**Organic micropollutants in passive sampler extracts of drinking water before and after treatment**

Passive samplers were deployed in drinking water before and after treatment, and their extracts were sent to many laboratories to benchmark non-target screening by liquid chromatography with high-resolution mass spectrometry. Each laboratory ran a shared, predefined method and its own in-house method. Compounds were assigned by matching fragment spectra to reference libraries.

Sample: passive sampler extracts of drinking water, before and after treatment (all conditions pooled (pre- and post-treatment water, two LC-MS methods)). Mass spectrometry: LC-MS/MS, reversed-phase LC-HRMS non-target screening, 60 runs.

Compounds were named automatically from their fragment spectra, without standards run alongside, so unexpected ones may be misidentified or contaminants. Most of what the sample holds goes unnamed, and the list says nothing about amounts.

* 4-Acetamidoantipyrine | identified in 11 of 60 runs
* Acebutolol | identified in 11 of 60 runs
* Bisoprolol | identified in 11 of 60 runs
* Celiprolol | identified in 11 of 60 runs
* Citalopram | identified in 11 of 60 runs
* Denatonium | identified in 11 of 60 runs
* Diacetolol | identified in 11 of 60 runs
* Pethoxamid | identified in 11 of 60 runs
* Sulpiride | identified in 11 of 60 runs
* Metolachlor | identified in 10 of 60 runs
* 4-Formylaminoantipyrine | identified in 6 of 60 runs
* Cotinine | identified in 6 of 60 runs
* Desvenlafaxine | identified in 6 of 60 runs
* Diethylamino hydroxybenzoyl hexyl benzoate | identified in 6 of 60 runs
* Venlafaxine | identified in 6 of 60 runs
* 10,11-Dihydro-10,11-dihydroxycarbamazepine | identified in 5 of 60 runs
* Bilastine | identified in 5 of 60 runs
* Terbutryn | identified in 5 of 60 runs
* Clopidogrel carboxylic acid | identified in 3 of 60 runs

Most assignments are human pharmaceuticals and their metabolites that are known to pass through wastewater into surface water. These include beta-blockers (acebutolol with its metabolite diacetolol, bisoprolol, celiprolol), antidepressants (citalopram, venlafaxine and its metabolite desvenlafaxine), metamizole breakdown products and a carbamazepine diol. There are also herbicides such as metolachlor, pethoxamid and terbutryn, plus the nicotine metabolite cotinine. Pre- and post-treatment samples are pooled, so the list cannot show what treatment removes, and the identities are library matches rather than confirmations against standards.